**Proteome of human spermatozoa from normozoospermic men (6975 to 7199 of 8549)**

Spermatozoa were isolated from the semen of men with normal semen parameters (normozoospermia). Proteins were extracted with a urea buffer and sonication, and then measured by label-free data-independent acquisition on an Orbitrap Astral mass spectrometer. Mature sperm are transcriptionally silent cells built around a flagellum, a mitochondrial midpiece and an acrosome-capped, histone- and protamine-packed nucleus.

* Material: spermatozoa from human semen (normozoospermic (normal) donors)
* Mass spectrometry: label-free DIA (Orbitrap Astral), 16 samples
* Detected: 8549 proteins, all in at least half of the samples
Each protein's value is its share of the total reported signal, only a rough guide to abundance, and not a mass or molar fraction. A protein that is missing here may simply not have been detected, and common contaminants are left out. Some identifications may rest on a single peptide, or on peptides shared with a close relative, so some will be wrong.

* F-box only protein 42 (FBXO42) — 4.7 ppm
* Zinc finger C2HC domain-containing protein 1B (ZC2HC1B) — 4.7 ppm, detected in 15 of 16
* Zinc finger protein 475 (ZNF475) — 4.7 ppm, detected in 14 of 16
* Pyridoxal phosphate phosphatase PHOSPHO2 (PHOSPHO2) — 4.7 ppm, detected in 13 of 16
* Large ribosomal subunit protein mL65 (MRPS30) — 4.7 ppm, detected in 13 of 16
* BAG family molecular chaperone regulator 3 (BAG3) — 4.7 ppm, detected in 14 of 16
* RILP-like protein 1 (RILPL1) — 4.7 ppm
* AP-5 complex subunit sigma-1 (AP5S1) — 4.7 ppm
* Protein-cysteine N-palmitoyltransferase HHAT (HHAT) — 4.7 ppm, detected in 10 of 16
* Protein kinase C gamma type (PRKCG) — 4.7 ppm, detected in 11 of 16
* Calcium uniporter regulatory subunit MCUb, mitochondrial (MCUB) — 4.7 ppm, detected in 13 of 16
* Double-strand-break repair protein rad21 homolog (RAD21) — 4.7 ppm
* Tyrosine-protein phosphatase non-receptor type 20 (PTPN20) — 4.7 ppm, detected in 14 of 16
* Rab proteins geranylgeranyltransferase component A 2 (CHML) — 4.7 ppm
* Guanine nucleotide exchange factor subunit RIC1 (RIC1) — 4.7 ppm
* Secretagogin (SCGN) — 4.7 ppm, detected in 15 of 16
* Leucine-rich repeat-containing protein 49 (LRRC49) — 4.7 ppm, detected in 9 of 16
* Glutathione hydrolase 7 (GGT7) — 4.7 ppm
* Serine/threonine-protein kinase 17B (STK17B) — 4.6 ppm
* Protein ENL (MLLT1) — 4.6 ppm, detected in 12 of 16
* RNA cytidine acetyltransferase (NAT10) — 4.6 ppm, detected in 14 of 16
* DGAT1/2-independent enzyme synthesizing storage lipids (TMEM68) — 4.6 ppm, detected in 13 of 16
* Deoxyribonuclease-2-alpha (DNASE2) — 4.6 ppm, detected in 15 of 16
* EH domain-binding protein 1 (EHBP1) — 4.6 ppm
* EF-hand calcium-binding domain-containing protein 4B (CRACR2A) — 4.6 ppm
* Receptor-type tyrosine-protein phosphatase S (PTPRS) — 4.6 ppm
* Beta-1,3-N-acetylglucosaminyltransferase manic fringe (MFNG) — 4.6 ppm, detected in 12 of 16
* Bone marrow stromal antigen 2 (BST2) — 4.6 ppm, detected in 15 of 16
* cAMP-responsive element modulator (CREM) — 4.6 ppm, detected in 10 of 16
* Intercellular adhesion molecule 1 (ICAM1) — 4.6 ppm, detected in 15 of 16
* Deoxycytidylate deaminase (DCTD) — 4.6 ppm
* Membrane-associated tyrosine- and threonine-specific cdc2-inhibitory kinase (PKMYT1) — 4.6 ppm, detected in 15 of 16
* Prolyl 4-hydroxylase subunit alpha-2 (P4HA2) — 4.6 ppm
* PHD and RING finger domain-containing protein 1 (PHRF1) — 4.6 ppm, detected in 11 of 16
* SERPINE1 mRNA-binding protein 1 (SERBP1) — 4.6 ppm, detected in 12 of 16
* EMILIN-3 (EMILIN3) — 4.6 ppm
* Band 4.1-like protein 2 (EPB41L2) — 4.6 ppm
* Small ribosomal subunit protein uS5m (MRPS5) — 4.6 ppm, detected in 15 of 16
* Guanylate cyclase soluble subunit alpha-1 (GUCY1A1) — 4.6 ppm
* Tetraspanin-9 (TSPAN9) — 4.6 ppm, detected in 13 of 16
* STEAP family member 1B (STEAP1B/STEAP1) — 4.6 ppm, detected in 12 of 16
* Zinc finger and BTB domain-containing protein 34 (ZBTB34) — 4.6 ppm, detected in 10 of 16
* General transcription factor II-I (GTF2I) — 4.6 ppm
* DnaJ homolog subfamily C member 1 (DNAJC1) — 4.6 ppm
* WD repeat-containing protein 5 (WDR5) — 4.6 ppm, detected in 15 of 16
* Small ribosomal subunit protein mS31 (MRPS31) — 4.5 ppm
* Zinc finger protein 330 (ZNF330) — 4.5 ppm
* Bridging integrator 2 (BIN2) — 4.5 ppm, detected in 14 of 16
* Anthrax toxin receptor 2 (ANTXR2) — 4.5 ppm, detected in 15 of 16
* Death effector domain-containing protein (DEDD) — 4.5 ppm, detected in 13 of 16
* Interleukin-20 (IL20) — 4.5 ppm, detected in 13 of 16
* OCIA domain-containing protein 2 (OCIAD2) — 4.5 ppm
* Rotatin (RTTN) — 4.5 ppm
* Replication factor C subunit 4 (RFC4) — 4.5 ppm
* Centrosomal protein of 290 kDa (CEP290) — 4.5 ppm, detected in 15 of 16
* Vitamin K-dependent protein S (PROS1) — 4.5 ppm
* Diphthine--ammonia ligase (DPH6) — 4.5 ppm
* Tumor protein p63-regulated gene 1-like protein (TPRG1L) — 4.5 ppm
* Ras-related protein Rab-31 (RAB31) — 4.5 ppm
* Ubiquitin-like protein 7 (UBL7) — 4.5 ppm, detected in 15 of 16
* Exosome complex component RRP43 (EXOSC8) — 4.5 ppm
* Sulfite oxidase, mitochondrial (SUOX) — 4.5 ppm, detected in 15 of 16
* Insulin-like growth factor-binding protein 3 (IGFBP3) — 4.5 ppm
* RNA-binding protein with serine-rich domain 1 (RNPS1) — 4.5 ppm, detected in 15 of 16
* Nuclear receptor 2C2-associated protein (NR2C2AP) — 4.5 ppm, detected in 15 of 16
* Cullin-7 (CUL7) — 4.5 ppm
* Transcription factor BTF3 homolog 4 (BTF3L4) — 4.5 ppm
* Proteasome subunit beta type-8 (PSMB8) — 4.5 ppm
* Junction-mediating and -regulatory protein (JMY) — 4.5 ppm
* Programmed cell death protein 2 (PDCD2) — 4.5 ppm, detected in 13 of 16
* Tyrosine-protein phosphatase non-receptor type 18 (PTPN18) — 4.5 ppm
* RNA polymerase I-specific transcription initiation factor RRN3 (RRN3) — 4.5 ppm
* SAM and SH3 domain-containing protein 1 (SASH1) — 4.5 ppm, detected in 15 of 16
* Band 4.1-like protein 4A (EPB41L4A) — 4.5 ppm, detected in 13 of 16
* Solute carrier family 12 member 9 (SLC12A9) — 4.5 ppm
* Cap-specific mRNA (nucleoside-2'-O-)-methyltransferase 2 (CMTR2) — 4.5 ppm
* DNA excision repair protein ERCC-1 (ERCC1) — 4.5 ppm, detected in 13 of 16
* Protein O-mannosyl-transferase 2 (POMT2) — 4.5 ppm
* BTB/POZ domain-containing adapter for CUL3-mediated RhoA degradation protein 3 (KCTD10) — 4.5 ppm, detected in 14 of 16
* Protein fem-1 homolog A (FEM1A) — 4.4 ppm, detected in 13 of 16
* 5'-nucleotidase domain-containing protein 2 (NT5DC2) — 4.4 ppm, detected in 14 of 16
* Filamin-binding LIM protein 1 (FBLIM1) — 4.4 ppm, detected in 14 of 16
* KICSTOR complex protein SZT2 (SZT2) — 4.4 ppm
* Bone marrow proteoglycan (PRG2) — 4.4 ppm, detected in 9 of 16
* C-myc promoter-binding protein (DENND4A) — 4.4 ppm
* CUGBP Elav-like family member 1 (CELF1) — 4.4 ppm
* Endoplasmic reticulum protein SC65 (P3H4) — 4.4 ppm, detected in 14 of 16
* Lymphocyte antigen 6 complex locus protein G6c (LY6G6C) — 4.4 ppm, detected in 11 of 16
* Mothers against decapentaplegic homolog 3 (SMAD3) — 4.4 ppm, detected in 15 of 16
* Ceramide synthase 6 (CERS6) — 4.4 ppm
* Carbohydrate sulfotransferase 12 (CHST12) — 4.4 ppm, detected in 15 of 16
* Ecotropic viral integration site 5 protein homolog (EVI5) — 4.4 ppm, detected in 15 of 16
* C-reactive protein (CRP) — 4.4 ppm, detected in 11 of 16
* Gasdermin-B (GSDMB) — 4.4 ppm, detected in 15 of 16
* Protein CREG1 (CREG1) — 4.4 ppm, detected in 15 of 16
* RING finger and CHY zinc finger domain-containing protein 1 (RCHY1) — 4.4 ppm
* Long-chain-fatty-acid--CoA ligase 4 (ACSL4) — 4.4 ppm
* SH3 domain-containing YSC84-like protein 1 (SH3YL1) — 4.4 ppm
* Tetratricopeptide repeat protein 13 (TTC13) — 4.4 ppm
* Zinc finger FYVE domain-containing protein 21 (ZFYVE21) — 4.4 ppm
* Decapping and exoribonuclease protein (DXO) — 4.4 ppm, detected in 15 of 16
* Transcription factor EB (TFEB) — 4.4 ppm, detected in 15 of 16
* Testis-expressed protein 10 (TEX10) — 4.4 ppm
* Transmembrane protein 217 (TMEM217) — 4.4 ppm, detected in 13 of 16
* Ubiquitin carboxyl-terminal hydrolase MINDY-2 (MINDY2) — 4.4 ppm, detected in 15 of 16
* Kanadaptin (SLC4A1AP) — 4.4 ppm, detected in 15 of 16
* Heterogeneous nuclear ribonucleoprotein A/B (HNRNPAB) — 4.4 ppm
* SLAIN motif-containing protein 2 (SLAIN2) — 4.4 ppm
* Transcriptional regulator QRICH1 (QRICH1) — 4.4 ppm
* Tyrosine-protein kinase Fgr (FGR) — 4.3 ppm, detected in 12 of 16
* Krev interaction trapped protein 1 (KRIT1) — 4.3 ppm
* Dysbindin (DTNBP1) — 4.3 ppm, detected in 15 of 16
* Replication factor C subunit 3 (RFC3) — 4.3 ppm
* Protein-L-histidine N-pros-methyltransferase (METTL9) — 4.3 ppm
* Tumor necrosis factor receptor superfamily member 21 (TNFRSF21) — 4.3 ppm, detected in 14 of 16
* Tyrosine-protein kinase ABL1 (ABL1) — 4.3 ppm, detected in 15 of 16
* Cotranscriptional regulator ARB2A (ARB2A) — 4.3 ppm
* Gamma-interferon-inducible lysosomal thiol reductase (IFI30) — 4.3 ppm
* Cell adhesion molecule 3 (CADM3) — 4.3 ppm, detected in 15 of 16
* Protein NDRG4 (NDRG4) — 4.3 ppm
* Schlafen family member 11 (SLFN11) — 4.3 ppm, detected in 13 of 16
* Small ribosomal subunit protein bS1m (MRPS28) — 4.3 ppm, detected in 15 of 16
* Nonsense-mediated mRNA decay factor SMG7 (SMG7) — 4.3 ppm
* Germ cell nuclear acidic protein (GCNA) — 4.3 ppm
* Guanylate cyclase soluble subunit beta-1 (GUCY1B1) — 4.3 ppm
* Protein GUCD1 (GUCD1) — 4.3 ppm, detected in 14 of 16
* RNA polymerase-associated protein CTR9 homolog (CTR9) — 4.3 ppm
* Protein arginine N-methyltransferase 2 (PRMT2) — 4.3 ppm, detected in 13 of 16
* Cell division cycle and apoptosis regulator protein 1 (CCAR1) — 4.3 ppm
* F-box/LRR-repeat protein 2 (FBXL2) — 4.3 ppm, detected in 13 of 16
* Ubiquitin carboxyl-terminal hydrolase 43 (USP43) — 4.3 ppm
* Nebulin (NEB) — 4.3 ppm, detected in 15 of 16
* 3',5'-cyclic-AMP phosphodiesterase 4A (PDE4A) — 4.3 ppm, detected in 8 of 16
* Vascular endothelial growth factor receptor 1 (FLT1) — 4.3 ppm, detected in 15 of 16
* Golgin subfamily A member 6-like protein 7 (GOLGA6L7) — 4.3 ppm
* Carboxy-terminal domain RNA polymerase II polypeptide A small phosphatase 1 (CTDSP1) — 4.3 ppm, detected in 14 of 16
* Exosome complex component MTR3 (EXOSC6) — 4.3 ppm, detected in 15 of 16
* Large ribosomal subunit protein bL19m (MRPL19) — 4.3 ppm
* Non-lysosomal glucosylceramidase (GBA2) — 4.3 ppm
* Zinc finger CCCH domain-containing protein 11B (ZC3H11B) — 4.3 ppm, detected in 15 of 16
* Beta-1,3-galactosyl-O-glycosyl-glycoprotein beta-1,6-N-acetylglucosaminyltransferase 3 (GCNT3) — 4.3 ppm
* Spermatogenesis-associated protein 22 (SPATA22) — 4.3 ppm
* Retinol dehydrogenase 10 (RDH10) — 4.3 ppm, detected in 14 of 16
* Kelch domain-containing protein 4 (KLHDC4) — 4.3 ppm
* Cytosolic phospholipase A2 delta (PLA2G4D) — 4.3 ppm
* Polypeptide N-acetylgalactosaminyltransferase 17 (GALNT17) — 4.3 ppm, detected in 14 of 16
* Urokinase plasminogen activator surface receptor (PLAUR) — 4.3 ppm
* A-kinase anchor protein 7 isoforms alpha and beta (AKAP7) — 4.3 ppm, detected in 15 of 16
* Metastasis-associated protein MTA3 (MTA3) — 4.3 ppm, detected in 15 of 16
* Hydroperoxide isomerase ALOXE3 (ALOXE3) — 4.3 ppm, detected in 11 of 16
* GRB10-interacting GYF protein 2 (GIGYF2) — 4.3 ppm
* Mth938 domain-containing protein (AAMDC) — 4.3 ppm, detected in 12 of 16
* Small ribosomal subunit protein uS9m (MRPS9) — 4.3 ppm
* Tetraspanin-5 (TSPAN5) — 4.3 ppm, detected in 15 of 16
* Chondroitin sulfate N-acetylgalactosaminyltransferase 2 (CSGALNACT2) — 4.2 ppm, detected in 14 of 16
* Protein strawberry notch homolog 1 (SBNO1) — 4.2 ppm
* DmX-like protein 2 (DMXL2) — 4.2 ppm
* Palladin (PALLD) — 4.2 ppm, detected in 15 of 16
* Interferon-stimulated gene 20 kDa protein (ISG20) — 4.2 ppm
* Kelch repeat and BTB domain-containing protein 4 (KBTBD4) — 4.2 ppm, detected in 15 of 16
* Centrosomal protein of 63 kDa (CEP63) — 4.2 ppm
* DNA polymerase delta catalytic subunit (POLD1) — 4.2 ppm
* Sorting nexin-14 (SNX14) — 4.2 ppm, detected in 15 of 16
* Ubiquitin carboxyl-terminal hydrolase 38 (USP38) — 4.2 ppm
* Rho-related BTB domain-containing protein 1 (RHOBTB1) — 4.2 ppm, detected in 13 of 16
* Splicing factor 3B subunit 5 (SF3B5) — 4.2 ppm
* Uncharacterized protein KIAA0513 (KIAA0513) — 4.2 ppm
* Lymphocyte antigen 6H (LY6H) — 4.2 ppm, detected in 13 of 16
* Spermidine/spermine N(1)-acetyltransferase-like protein 1 (SATL1) — 4.2 ppm
* Thyroid hormone receptor-associated protein 3 (THRAP3) — 4.2 ppm, detected in 14 of 16
* Ubiquilin-4 (UBQLN4) — 4.2 ppm
* Receptor-type tyrosine-protein phosphatase delta (PTPRD) — 4.2 ppm
* Cyclin-dependent kinase 4 inhibitor C (CDKN2C) — 4.2 ppm, detected in 14 of 16
* Inverted formin-2 (INF2) — 4.2 ppm, detected in 13 of 16
* Laforin (EPM2A) — 4.2 ppm
* Tumor necrosis factor alpha-induced protein 3 (TNFAIP3) — 4.2 ppm
* Cysteine-rich secretory protein LCCL domain-containing 1 (CRISPLD1) — 4.2 ppm
* Protein Smaug homolog 2 (SAMD4B) — 4.2 ppm
* Glycerate kinase (GLYCTK) — 4.2 ppm, detected in 15 of 16
* Dolichol kinase (DOLK) — 4.2 ppm
* ABC-type oligopeptide transporter ABCB9 (ABCB9) — 4.2 ppm, detected in 15 of 16
* Small ribosomal subunit protein mS23 (MRPS23) — 4.2 ppm
* Nuclear autoantigen Sp-100 (SP100) — 4.2 ppm, detected in 14 of 16
* Protein canopy homolog 4 (CNPY4) — 4.2 ppm, detected in 15 of 16
* Transmembrane protein 104 (TMEM104) — 4.2 ppm, detected in 10 of 16
* Phosphatidylinositol 4,5-bisphosphate 3-kinase catalytic subunit gamma isoform (PIK3CG) — 4.2 ppm, detected in 15 of 16
* Purine-rich element-binding protein gamma (PURG) — 4.2 ppm, detected in 14 of 16
* Putative nucleoside diphosphate kinase (NME2P1) — 4.2 ppm, detected in 15 of 16
* DnaJ homolog subfamily C member 25 (DNAJC25) — 4.2 ppm, detected in 15 of 16
* CDK2-associated and cullin domain-containing protein 1 (CACUL1) — 4.2 ppm
* Condensin complex subunit 3 (NCAPG) — 4.2 ppm
* FK506-binding protein-like (FKBPL) — 4.2 ppm
* LysM and putative peptidoglycan-binding domain-containing protein 2 (LYSMD2) — 4.2 ppm, detected in 15 of 16
* Huntingtin-interacting protein K (HYPK) — 4.2 ppm
* Zyxin (ZYX) — 4.2 ppm
* Gamma-tubulin complex component 5 (TUBGCP5) — 4.2 ppm
* AT-rich interactive domain-containing protein 2 (ARID2) — 4.2 ppm, detected in 12 of 16
* Rho GDP-dissociation inhibitor 2 (ARHGDIB) — 4.2 ppm, detected in 15 of 16
* Matrilin-4 (MATN4) — 4.1 ppm, detected in 14 of 16
* SWI/SNF complex subunit SMARCC1 (SMARCC1) — 4.1 ppm
* Mitogen-activated protein kinase kinase kinase 1 (MAP3K1) — 4.1 ppm
* La-related protein 4 (LARP4) — 4.1 ppm
* Mitochondrial cardiolipin hydrolase (PLD6) — 4.1 ppm, detected in 13 of 16
* Thiol S-methyltransferase TMT1B (TMT1B) — 4.1 ppm, detected in 14 of 16
* Nesprin-3 (SYNE3) — 4.1 ppm, detected in 13 of 16
* Ectopic P granules protein 5 homolog (EPG5) — 4.1 ppm
* Zinc finger MYM-type protein 2 (ZMYM2) — 4.1 ppm
* Large ribosomal subunit protein mL44 (MRPL44) — 4.1 ppm
* Leucine-rich repeat protein SHOC-2 (SHOC2) — 4.1 ppm
* TBC1 domain family member 22A (TBC1D22A) — 4.1 ppm, detected in 14 of 16
* Complement C1q-like protein 4 (C1QL4) — 4.1 ppm, detected in 15 of 16
* Cerebral cavernous malformations 2 protein (CCM2) — 4.1 ppm
* F-box only protein 25 (FBXO25) — 4.1 ppm
* Dihydropyrimidine dehydrogenase [NADP(+)] (DPYD) — 4.1 ppm
* Vacuolar ATPase assembly integral membrane protein VMA21 (VMA21) — 4.1 ppm, detected in 8 of 16
* Serine/threonine-protein kinase ULK1 (ULK1) — 4.1 ppm, detected in 13 of 16
* Spermatogenesis-associated protein 46 (SPATA46) — 4.1 ppm, detected in 15 of 16
* Ubiquitin-like protein 4A (UBL4A) — 4.1 ppm
* Polypeptide N-acetylgalactosaminyltransferase 18 (GALNT18) — 4.1 ppm, detected in 14 of 16
* GRIP and coiled-coil domain-containing protein 2 (GCC2) — 4.1 ppm
* Peroxisomal leader peptide-processing protease (TYSND1) — 4.1 ppm
* RING finger protein 151 (RNF151) — 4.1 ppm, detected in 11 of 16
* Tubulointerstitial nephritis antigen-like (TINAGL1) — 4.1 ppm, detected in 15 of 16
* SPARC-like protein 1 (SPARCL1) — 4.1 ppm
* Cytoplasmic protein NCK2 (NCK2) — 4.1 ppm